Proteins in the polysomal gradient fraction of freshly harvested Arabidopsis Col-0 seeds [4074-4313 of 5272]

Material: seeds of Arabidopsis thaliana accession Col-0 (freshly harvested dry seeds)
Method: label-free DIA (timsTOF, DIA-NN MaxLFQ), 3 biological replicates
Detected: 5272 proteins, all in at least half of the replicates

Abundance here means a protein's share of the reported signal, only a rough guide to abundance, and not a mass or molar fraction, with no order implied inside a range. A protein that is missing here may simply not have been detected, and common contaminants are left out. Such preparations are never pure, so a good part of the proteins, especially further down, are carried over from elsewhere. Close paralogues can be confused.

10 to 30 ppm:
4CL1, 4-coumarate--CoA ligase 1
AAK6, Adenylate kinase isoenzyme 6 homolog | known location: cytoplasm and nucleus
ABCG8, ABC transporter G family member 8 | known location: membrane
ACA7/ACA2, Putative calcium-transporting ATPase 7, plasma membrane-type | known location: membrane
ACH2, Acyl-CoA hydrolase 2 | known location: peroxisome
ACR3, ACT domain-containing protein ACR3
ADT2, Arogenate dehydratase/prephenate dehydratase 2, chloroplastic | known location: plastid and chloroplast
AERO2, Endoplasmic reticulum oxidoreductin-2 | known location: endoplasmic reticulum
AGD4, ADP-ribosylation factor GTPase-activating protein AGD4
AIG2LB, AIG2-like protein B | known location: cell membrane
AITR5, von willebrand factor A domain protein
ALB3L3, ALBINO3-like protein 3, mitochondrial | known location: mitochondrion
ALDH2B7, Aldehyde dehydrogenase family 2 member B7, mitochondrial | known location: mitochondrion
ALY1, THO complex subunit 4A | known location: nucleus and nucleoplasm
AOR, NADPH-dependent alkenal/one oxidoreductase, chloroplastic | known location: plastid and chloroplast
APRF1, Protein ANTHESIS POMOTING FACTOR 1 | known location: nucleus
APY1, Apyrase 1 | known location: Golgi and membrane
ARASP2/ARASP, Probable membrane metalloprotease ARASP2, chloroplastic | known location: plastid and chloroplast
ARP9, Actin-related protein 9
At1g03440, Leucine-rich repeat (LRR) family protein
At1g06900, Nardilysin-like
At1g09910, rhamnogalacturonan endolyase
At1g14910, Putative clathrin assembly protein At1g14910 | known location: membrane and clathrin-coated pit
At1g21480, Exostosin family protein
At1g22520, MICOS complex subunit Mic10-like protein (DUF543)
At1g23180, ARM repeat superfamily protein
At1g24300, GYF domain-containing protein
At1g27750, Nucleic acid binding protein
At1g30700, Berberine bridge enzyme-like 8 | known location: secreted and cell wall
At1g42440, At1g42440/F7F22_7
At1g43690, At1g43690/F2J6_4
At1g43860, At1g43860
At1g64390, Endoglucanase 6 | known location: secreted
At1g79820, Probable plastidic glucose transporter 3 | known location: plastid and chloroplast
At2g02570, Nucleic acid binding/RNA binding protein
At2g03430, Ankyrin repeat family protein
At2g15860, BAT2 domain protein
At2g19160, At2g19160
At2g19790, AP-4 complex subunit sigma | known location: Golgi and membrane
At2g25320, TRAF-like family protein
At2g25730, Zinc finger FYVE domain protein
At2g25800, Elongation factor Ts (DUF810)
At2g32910, DCD (Development and Cell Death) domain protein
At2g40090, Putative ABC1 protein At2g40090
At2g43770, At2g43770
At2g44710, At2g44720/F16B22.21
At2g44970, Alpha/beta-Hydrolases superfamily protein
At2g47250/At3g62310, Probable pre-mRNA-splicing factor ATP-dependent RNA helicase DEAH3
At3g04490, Exportin-4
At3g12590, ARM repeat superfamily protein
At3g18230, At3g18230
At3g21360, Clavaminate synthase-like protein At3g21360
At3g27610, At3g27610
At3g47910, Ubiquitin carboxyl-terminal hydrolase-related protein
At3g52390, TatD related DNase
At3g55140, Pectate lyase
At4g01330, non-specific serine/threonine protein kinase
At4g02470, AAA-type ATPase family protein
At4g11350, At4g11350
At4g13210, Putative pectate lyase 14
At4g14145, At4g14145
At4g24100, Protein kinase superfamily protein
At4g27530, At4g27530
At4g32790, Exostosin family protein
At4g33500, Probable protein phosphatase 2C 62
At4g33940, ARM repeat superfamily protein
At4g39840, Cell wall integrity/stress response component-like protein
At5g02940/At5g43745, Putative ion channel POLLUX-like 1 | known location: membrane
At5g09450, Pentatricopeptide repeat-containing protein At5g09450, mitochondrial | known location: mitochondrion
At5g10950, Tudor/PWWP/MBT superfamily protein
At5g11230, Probable sugar phosphate/phosphate translocator At5g11230 | known location: membrane
At5g15750, U3 small nucleolar ribonucleoprotein protein IMP3
At5g15980, Small ribosomal subunit protein mS81 (rPPR8) | known location: mitochondrion
At5g16210, AT5g16210/T21H19_130
At5g19590, At5g19590
At5g25070, Neurofilament light protein
At5g25520, SPOC domain / Transcription elongation factor S-II protein
At5g26734, AT5G26740 protein
At5g27410, Branched-chain-amino-acid aminotransferase-like protein 2
At5g27990, At5g27990
At5g38460, Probable dolichyl pyrophosphate Man9GlcNAc2 alpha-1,3-glucosyltransferase | known location: endoplasmic reticulum
At5g42850, Thioredoxin-like protein Clot
ATTI4, Defensin-like protein 196 | known location: secreted
AVT3C, Amino acid transporter AVT3C | known location: vacuole
B3GALT7, Beta-1,3-galactosyltransferase 7 | known location: Golgi
BFRUCT4, Acid beta-fructofuranosidase 4, vacuolar | known location: vacuole and endoplasmic reticulum
BIG1, Brefeldin A-inhibited guanine nucleotide-exchange protein 1 | known location: cytoplasm and cytosol
BZIP16, bZIP transcription factor 16 | known location: nucleus
CAMTA4, Calmodulin-binding transcription activator 4 | known location: nucleus
CGS1, Cystathionine gamma-synthase 1, chloroplastic | known location: plastid and chloroplast
CINV1, Alkaline/neutral invertase CINV1 | known location: cytoplasm and cytosol
COB, Protein COBRA | known location: lateral cell membrane
CPK21, Calcium-dependent protein kinase 21 | known location: cell membrane
CPK4, Calcium-dependent protein kinase 4 | known location: cytoplasm and nucleus
CPL1, RNA polymerase II C-terminal domain phosphatase-like 1 | known location: nucleus
CSLG3, Cellulose synthase-like protein G3 | known location: Golgi
CSN8, COP9 signalosome complex subunit 8 | known location: cytoplasm and nucleus
CTR1, Serine/threonine-protein kinase CTR1
CUV, Pre-mRNA-splicing factor ATP-dependent RNA helicase DEAH7 | known location: nucleus
CWINV4, Beta-fructofuranosidase, insoluble isoenzyme CWINV4 | known location: secreted and extracellular space
CYP72A13, Cytochrome P450 72A13 | known location: membrane
CYP76C2, Cytochrome P450 76C2 | known location: membrane
CYS2, Cysteine proteinase inhibitor 2 | known location: secreted
DAAR2, Phenazine biosynthesis PhzC/PhzF protein
DHS1, Phospho-2-dehydro-3-deoxyheptonate aldolase 1, chloroplastic | known location: plastid and chloroplast
DL4410C, 2-oxoglutarate (2OG) and Fe(II)-dependent oxygenase superfamily protein
dl4930w, SNARE associated Golgi protein family
DPE1, 4-alpha-glucanotransferase DPE1, chloroplastic/amyloplastic | known location: plastid and chloroplast
EDD1, Glycine--tRNA ligase, chloroplastic/mitochondrial 2 | known location: plastid and chloroplast
EGY1, Probable zinc metalloprotease EGY1, chloroplastic | known location: plastid and chloroplast
ELC, Protein ELC | known location: early endosome and late endosome
EPSIN1, Clathrin interactor EPSIN 1 | known location: Golgi and prevacuolar compartment
ERD10, Dehydrin ERD10
ERS2, Ethylene response sensor 2 | known location: endoplasmic reticulum
F13G24.170, Dentin sialophosphoprotein-like protein
F15G16.210, Eukaryotic aspartyl protease family protein
F26K24.17, F26K24.17 protein
F26K24.24, F26K24.24 protein
F4P12_260, Tetratricopeptide repeat (TPR)-like superfamily protein
F9D16.290, Pectin lyase-like superfamily protein
F9K21.210, RNA binding (RRM/RBD/RNP motifs) family protein
FSD3, Superoxide dismutase [Fe] 3, chloroplastic | known location: plastid and chloroplast
GAUT10, Probable galacturonosyltransferase 10 | known location: Golgi
GAUT4, Probable galacturonosyltransferase 4 | known location: Golgi
GCP2, Gamma-tubulin complex component 2 | known location: cytoplasm and cytoskeleton
GDPDL5, Glycerophosphodiester phosphodiesterase GDPDL5 | known location: membrane
GEBPL, GLABROUS1 enhancer-binding protein-like | known location: nucleus
GLCAT14A, Beta-glucuronosyltransferase GlcAT14A | known location: Golgi
GRF6, 14-3-3-like protein G-BOX factor 14 lambda | known location: nucleus and cell membrane
HEME2, Uroporphyrinogen decarboxylase 2, chloroplastic | known location: plastid and chloroplast
HIL1, Triglyceride lipase
HISN3, 1-(5-phosphoribosyl)-5-[(5-phosphoribosylamino)methylideneamino] imidazole-4-carboxamide isomerase HISN3, chloroplastic | known location: plastid and chloroplast
HLP1, RNA-binding (RRM/RBD/RNP motifs) family protein
HMA1, Probable cadmium/zinc-transporting ATPase HMA1, chloroplastic | known location: plastid and chloroplast
HOZ, Non-canonical heme oxygenase HOZ, chloroplastic | known location: plastid and chloroplast
INVA, Alkaline/neutral invertase A, mitochondrial | known location: mitochondrion
ISPG, 4-hydroxy-3-methylbut-2-en-1-yl diphosphate synthase (ferredoxin), chloroplastic | known location: plastid and chloroplast
ISPH, 4-hydroxy-3-methylbut-2-enyl diphosphate reductase, chloroplastic | known location: plastid and chloroplast
JAL20, Jacalin-related lectin 20
JMJ25, Lysine-specific demethylase JMJ25 | known location: nucleus
KELP, RNA polymerase II transcriptional coactivator KELP | known location: nucleus
KLCR1, Protein KINESIN LIGHT CHAIN-RELATED 1 | known location: cytoplasm and cytoskeleton
LA1, La protein 1 | known location: nucleus and nucleoplasm
LAC5, Laccase-5 | known location: secreted and extracellular space
LIG4, DNA ligase 4 | known location: nucleus
LIL3.1, Light-harvesting complex-like protein 3 isotype 1, chloroplastic | known location: plastid and chloroplast
LTP3, Non-specific lipid-transfer protein 3
LUG, Transcriptional corepressor LEUNIG | known location: nucleus
MAK10, MAK10 homologue
MAPDA, N6-mAMP deaminase | known location: cytoplasm and cytosol
MCK7.8, AT5G58210 protein
MDC12.25, C2H2-like zinc finger protein
MES14, Putative methylesterase 14, chloroplastic | known location: plastid and chloroplast
MGL, Methionine gamma-lyase | known location: cytoplasm
MHJ24.7, At5g64090
MPA22.7, At5g37530
MTA, N(6)-adenosine-methyltransferase MT-A70-like | known location: nucleus
MUB3.19, Ribosomal protein L18e/L15 superfamily protein
MWF20.9, AT5g43400/MWF20_9
NET4B, Protein NETWORKED 4B
NF-YB11, DNA polymerase II subunit B4 | known location: nucleus
NFD4, Protein NUCLEAR FUSION DEFECTIVE 4 | known location: membrane
NIC1, Nicotinamidase 1
NPGR2, Protein NPGR2
NRAMP6, Metal transporter Nramp6 | known location: endomembrane system
NRP1, NAP1-related protein 1 | known location: cytoplasm and nucleus
OBE2, Protein OBERON 2 | known location: nucleus
OCT7, Organic cation/carnitine transporter 7 | known location: membrane
PAE2, Pectin acetylesterase 2 | known location: secreted and cell wall
PAP12, Probable plastid-lipid-associated protein 12, chloroplastic | known location: plastid and chloroplast
PATL4, Patellin-4 | known location: membrane and cytoplasm
PBRP1, Plant-specific TFIIB-related protein 1 | known location: plastid and chloroplast
PDC1, Pyruvate decarboxylase 1
PDP1, PWWP domain-containing protein 1 | known location: nucleus
PER31, Peroxidase 31 | known location: secreted
PEX10, Peroxisome biogenesis factor 10 | known location: peroxisome
PEX11A, Peroxisomal membrane protein 11A | known location: peroxisome
PFD5, Prefoldin subunit 5 | known location: cytoplasm and nucleus
PLDZETA1, Phospholipase D zeta 1 | known location: cytoplasmic vesicle
PLM, Protein PHLOEM UNLOADING MODULATOR | known location: membrane
PMAT1, Phenolic glucoside malonyltransferase 1
PP2A1, Serine/threonine-protein phosphatase PP2A-1 catalytic subunit | known location: cytoplasm
PPA2, Soluble inorganic pyrophosphatase 2 | known location: cytoplasm
PPRT1, Transmembrane Fragile-X-F-associated protein
PPX1, Serine/threonine-protein phosphatase PP-X isozyme 1 | known location: plastid stroma
psaA, Photosystem I P700 chlorophyll a apoprotein A1 | known location: plastid and chloroplast
psaD1, Photosystem I reaction center subunit II-1, chloroplastic | known location: plastid and chloroplast
PU1, Pullulanase 1, chloroplastic | known location: plastid and chloroplast
PUB44, U-box domain-containing protein 44
PYRR, Riboflavin biosynthesis protein PYRR, chloroplastic | known location: plastid and chloroplast
QCT, Glutaminyl-peptide cyclotransferase | known location: endoplasmic reticulum
RABA4B, Ras-related protein RABA4b | known location: early endosome membrane and Golgi
REC3, Protein REDUCED CHLOROPLAST COVERAGE 3 | known location: nucleus and cytoplasm
RH17, DEAD-box ATP-dependent RNA helicase 17
RH32, DEAD-box ATP-dependent RNA helicase 32
RNP1, Heterogeneous nuclear ribonucleoprotein 1 | known location: nucleus and cytoplasm
RP2, Pyruvate, phosphate dikinase regulatory protein 2 | known location: cytoplasm
RPL31, Large ribosomal subunit protein bL31c | known location: plastid and chloroplast
RPL35, Large ribosomal subunit protein bL35c | known location: plastid and chloroplast
RS2Z32, Serine/arginine-rich splicing factor RS2Z32 | known location: nucleus
RST1, Protein RST1 | known location: cell membrane and cytoplasm
SAFE1, Rubisco methyltransferase family protein
SBT6.1, Subtilisin-like protease SBT6.1 | known location: Golgi
SCL5, Scarecrow-like protein 5 | known location: nucleus
SCPL48, Serine carboxypeptidase-like 48 | known location: secreted
SDP1, Triacylglycerol lipase SDP1 | known location: lipid droplet and membrane
SPPL3, Signal peptide peptidase-like 3 | known location: endosome membrane
SR45, Serine/arginine-rich splicing factor SR45 | known location: nucleus and nucleoplasm
SRF8, Protein STRUBBELIG-RECEPTOR FAMILY 8 | known location: membrane
SUA, SUPPRESSOR OF ABI3-5 | known location: nucleus
SUD1, Probable E3 ubiquitin ligase SUD1 | known location: membrane
TBL7, Protein trichome berefringence-like 7 | known location: membrane
TEB, Protein TEEBE | known location: secreted and cell wall
THADA, Thyroid adenoma-associated-like protein
THO1, THO complex subunit 1 | known location: nucleus
THO3, THO complex subunit 3 | known location: nucleus
TIC22L, Protein TIC 22-like, chloroplastic | known location: plastid and chloroplast
TIM14-3, Mitochondrial import inner membrane translocase subunit TIM14-3 | known location: mitochondrion
TMS, Transducin family protein / WD-40 repeat family protein
TOC120, Translocase of chloroplast 120, chloroplastic | known location: plastid and chloroplast
TOC90, Translocase of chloroplast 90, chloroplastic | known location: plastid and chloroplast
TOL6, TOM1-like protein 6 | known location: endosome and multivesicular body
TPR3, Topless-related protein 3 | known location: nucleus
TRAPPC12, Tetratricopeptide repeat (TPR)-like superfamily protein
TRB1, Telomere repeat-binding factor 1 | known location: nucleus and nucleolus
TSB2, Tryptophan synthase beta chain 2, chloroplastic | known location: plastid and chloroplast
UBA2A, UBP1-associated protein 2A | known location: nucleus
UGE4, UDP-glucose 4-epimerase 4 | known location: cytoplasm and Golgi
UGT74B1, UDP-glycosyltransferase 74B1
UGT86A2, UDP-glycosyltransferase 86A2
UGT91C1, UDP-glycosyltransferase 91C1
UKL4, Uridine kinase-like protein 4
UMK1, Probable UMP-CMP kinase 1 | known location: cytoplasm and nucleus
UXS5, UDP-glucuronic acid decarboxylase 5 | known location: cytoplasm
VCR, Varicose-related protein | known location: cytoplasm and p-body
VPS34, Phosphatidylinositol 3-kinase VPS34
VPS39, Vacuolar sorting protein 39 | known location: cytoplasm and vacuole
VPS52, Vacuolar protein sorting-associated protein 52 A | known location: Golgi and endosome membrane
WIT1, WPP domain-interacting tail-anchored protein 1 | known location: nucleus
XXT4, Xyloglucan 6-xylosyltransferase 4 | known location: Golgi